== LPS 18:0 ==

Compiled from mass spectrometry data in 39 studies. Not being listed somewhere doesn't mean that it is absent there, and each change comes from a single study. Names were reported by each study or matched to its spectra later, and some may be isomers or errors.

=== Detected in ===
* liver (Mus musculus) | 7 studies
* cerebral cortex (Mus musculus) | 3 studies
* ear skin (Mus musculus) | 2 studies
* feces (Mus musculus) | 2 studies
* skeletal muscle (Mus musculus) | 2 studies
* basal ganglia (Mus musculus) | 2 studies
* cerebellum (Mus musculus) | 2 studies
* hippocampus (Mus musculus) | 2 studies
* hypothalamus (Mus musculus) | 2 studies
* medulla (Mus musculus) | 2 studies
* midbrain (Mus musculus) | 2 studies
* olfactory bulb (Mus musculus) | 2 studies
* pons (Mus musculus) | 2 studies
* thalamus (Mus musculus) | 2 studies
* whole body (Haemonchus contortus) | 1 study
* HEK293 cells (Homo sapiens) | 1 study
* bone (Homo sapiens) | 1 study
* brain organoids (Homo sapiens) | 1 study
* intestinal lumen (Homo sapiens) | 1 study
* stool (Homo sapiens) | 1 study
* A375 cells (Homo sapiens) | 1 study
* A549 cells (Homo sapiens) | 1 study
* A549 cells (Homo sapiens with Rickettsia parkeri) | 1 study
* feces (Homo sapiens) | 1 study
* hippocampus (Homo sapiens) | 1 study
* aortic valve (Homo sapiens) | 1 study
* frontal cortex (Homo sapiens) | 1 study
* blood (Homo sapiens) | 1 study
* RCC4 cells (Homo sapiens) | 1 study
* brain (Mesocricetus auratus) | 1 study
* heart (Mus musculus) | 1 study
* adrenal gland (Mus musculus) | 1 study
* brain (Mus musculus) | 1 study
* brown adipose tissue (Mus musculus) | 1 study
* eye (Mus musculus) | 1 study
* kidney (Mus musculus) | 1 study
* small intestine (Mus musculus) | 1 study
* testis (Mus musculus) | 1 study
* cecal contents (Mus musculus) | 1 study
* cecal contents (Mus musculus with Clostridioides difficile) | 1 study
* epididymal adipose tissue (Mus musculus) | 1 study
* small intestine contents (Mus musculus) | 1 study
* cortical neurons (Mus musculus) | 1 study
* lung airways (Mus musculus) | 1 study
* lung (Mus musculus) | 1 study
* lung (Mus musculus with Mycobacterium tuberculosis) | 1 study
* adipose tissue (Mus musculus) | 1 study
* colon (Mus musculus) | 1 study
* liver tumor (Mus musculus) | 1 study
* bone marrow-derived macrophages (Mus musculus) | 1 study
* blood serum (Rattus norvegicus) | 1 study
* cultured cells (Trypanosoma brucei brucei) | 1 study

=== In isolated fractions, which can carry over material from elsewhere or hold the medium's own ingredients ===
* corpus luteum, lipid droplets (Bos taurus) | 1 study
* frontal cortex, extracellular vesicles (Homo sapiens) | 1 study

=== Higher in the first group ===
* pansteatitis vs healthy, in males — adipose tissue of wild-caught male Mozambique tilapia from Loskop Dam — 3.8-fold (n=9)
* fibrotic vs mildly diseased section — bicuspid aortic valve tissue from female patients with fibro-calcific aortic valve disease — 1.9-fold (n=4)
* hippuric acid pre-treatment vs none, both stimulated with LPS plus IFNγ — bone marrow-derived macrophages from mice — 1.8-fold (n=4)
* 30 h after C. difficile challenge vs before challenge — cecal content of cefoperazone-treated adult C57BL/6 mice — 4.2-fold (n=7)
* high-fat diet vs low-fat diet, in wild type — colon of female mice — 1.9-fold (n=8)
* MMV689028 (0.5 µM, 5 h) vs DMSO — cultured bloodstream-form Trypanosoma brucei brucei strain 427 cells — 1.8-fold (n=4)
* Spade vs wild type at 10 weeks — ear skin of mice at 10 weeks of age — 8-fold (n=3)
* outer layer of 3D spheroid vs 2D monolayer — human HCT 116 colon carcinoma cells — 5.7-fold (n=4)

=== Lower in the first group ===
* skeletonised bone after 219-872 days outdoors vs fresh bone before placement — anterior midshaft tibial cortical bone of human female body donors — 92-fold (n=4)
* LPS plus IFNγ vs untreated — bone marrow-derived macrophages from mice — 9.4-fold (n=4)
* 16 weeks vs 3 weeks old — cerebellum of male and female C57BL/6NCrl mice — 2.3-fold (n=16)
* 16 weeks vs 3 weeks old — cerebral cortex of male and female C57BL/6NCrl mice — 1.9-fold (n=16)
* Pla2g10 knockout vs wild type, both on high-fat diet — colon of female mice — 5.6-fold (n=15)
* Pla2g10 knockout vs wild type, co-housed, both on high-fat diet — colon of female mice — 3.9-fold (n=7)
* Pla2g10 knockout vs wild type, co-housed, both on low-fat diet — colon of female mice — 2.3-fold (n=5)
* cardiomyocyte-specific Pla2g6 knockout vs wild type, both after transverse aortic constriction — hearts of adult male C57BL/6J mice — 1.5-fold (n=5)
* chronic 10% CCl4 vs olive oil control — liver of adult male mice — 1.6-fold (n=6)
* 4 weeks after Mycobacterium tuberculosis infection vs uninfected — lung of adult female BALB/c mice — 1.6-fold (n=6)
* 12 weeks after Mycobacterium tuberculosis infection vs uninfected — lung of adult female BALB/c mice — 1.8-fold (n=5)
* Fads2 knockout vs wild type — testis of 8-10 week old male C57BL/6J mice — 1.5-fold (n=3)